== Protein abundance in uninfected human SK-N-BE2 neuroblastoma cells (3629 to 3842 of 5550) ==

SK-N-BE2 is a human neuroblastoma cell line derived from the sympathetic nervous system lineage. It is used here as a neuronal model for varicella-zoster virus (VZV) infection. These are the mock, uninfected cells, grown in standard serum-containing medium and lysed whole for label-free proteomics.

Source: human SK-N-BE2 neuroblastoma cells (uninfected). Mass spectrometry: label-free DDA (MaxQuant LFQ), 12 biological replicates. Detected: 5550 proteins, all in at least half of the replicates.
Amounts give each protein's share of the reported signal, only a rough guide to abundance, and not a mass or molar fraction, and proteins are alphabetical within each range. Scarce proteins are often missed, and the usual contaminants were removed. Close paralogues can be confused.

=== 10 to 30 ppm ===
- ABHD14B
- ABI1
- ACY1
- ALG5
- ARL10
- ASAP2
- ATG2B
- ATG5
- ATPAF1
- ATPAF2
- BCAT2
- BCKDHB
- BORCS5
- BPNT2
- BRK1
- C17orf75
- C2orf49
- CARMIL2
- CARS2
- CCDC134
- CDCA7L
- CDK7
- CDKN2AIPNL
- CEP41
- CIAO2B
- CISD3
- CLGN
- CLP1
- CLPTM1
- CLPTM1L
- CLU
- CNOT10
- CNOT3
- COQ6
- CSRP1
- CUEDC2
- CUL4A
- CWC27
- CWF19L2
- CYB5R1
- DCLK2
- DCP1A
- DCTN5
- DCTN6
- DDI2
- DDX55
- DEGS1
- DHODH
- DLGAP5
- DLK1
- DNAJB6
- DNAJC5
- DOCK11
- DUSP3
- ECHDC1
- EFHD2
- EI24
- EMC3
- EMC8
- EPN2
- ERI3
- ESCO2
- FAM120B
- FDXR
- FN3K
- FNDC3A
- GHDC
- GID8
- GLE1
- GLRX
- GMNN
- GNG12
- GNG5
- GOSR1
- GPN1
- GRK2
- GSK3A
- GTPBP3
- GTPBP6
- GUCY1A1
- GUF1
- HDDC2
- HEATR3
- HEATR5B
- HEATR6
- HEBP2
- HERC4
- HMBOX1
- HS1BP3
- HSCB
- HSD17B7
- HSF1
- IKBKG
- INTS8
- IRF2BPL
- KCNAB2
- KIAA2013
- KIF18B
- KIN
- LAMTOR4
- LARS2
- LENG8
- LGMN
- LTN1
- MAN1A2
- MAP1A
- MAPK8IP3
- MBOAT2
- MCFD2
- MCU
- MED20
- METTL16
- MIPEP
- MORC3
- MPHOSPH8
- MRPS28
- MSMO1
- MSTO1
- MTF2
- MTG1
- MVB12A
- MVD
- MYCBP
- NAA35
- NACC1
- NDUFB1
- NKAP
- NRAS
- NRP2
- NSL1
- NSRP1
- PAK1
- PANK4
- PANX1
- PARVA
- PATL1
- PBX1
- PCCB
- PDK3
- PDLIM7
- PEF1
- PHLDB1
- PIK3CA
- PIMREG
- PIP4P1
- POLR2K
- POLR3B
- POLR3D
- POM121
- PSD3
- PTBP3
- PTGR1
- RABEPK
- RAP2C
- RAPH1
- RB1CC1
- REPIN1
- RPAP1
- RTL8C/RTL8B
- RUFY1
- SCFD2
- SCYL2
- SH3BP4
- SHOC2
- SHPRH
- SIRT5
- SLBP
- SLC25A19
- SLC30A7
- SLC35E1
- SLC39A10
- SLU7
- SMAD2
- SMAD4
- SMG1
- SMYD5
- SNTB2
- SOS1
- SPTLC2
- SRCAP
- SRSF4
- STK10
- SYNJ2BP
- TAF4
- TBK1
- TCP11L1
- TENT4B
- TFAP4
- TIMM29
- TM9SF1
- TMED5
- TMEM192
- TOM1
- TRIM27
- TRNT1
- TTC4
- TTI1
- TTYH3
- TUBGCP3
- TUSC3
- TXNL4A
- UBE2E2/UBE2E3/UBE2E1
- UBL5
- UPF3B
- UQCC2
- VAV2
- VEZT
- VKORC1
- VMP1
- VPS52
- VTI1B
- ZNF362
- ZNF622
- ZNF629